Title: J domain-containing protein (DNAJB12), Gallus gallus

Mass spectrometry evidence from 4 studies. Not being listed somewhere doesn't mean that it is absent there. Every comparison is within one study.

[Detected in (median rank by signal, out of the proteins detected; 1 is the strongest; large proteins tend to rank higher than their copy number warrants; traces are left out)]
• DT40 cells	rank 3300 of 6100 (1 study)
• bursa of Fabricius (Gallus gallus with Reticuloendotheliosis virus)	rank 3400 of 5600 (1 study)
• chondrogenic micromass culture	rank 4100 of 5900 (1 study)

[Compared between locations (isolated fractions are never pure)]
• Gallus gallus embryo cells | migrasomes (collagen) vs cell body | 2.3-fold higher (n=3)
• Gallus gallus embryo cells | migrasomes (trypsin) vs cell body | 1.9-fold higher (n=2)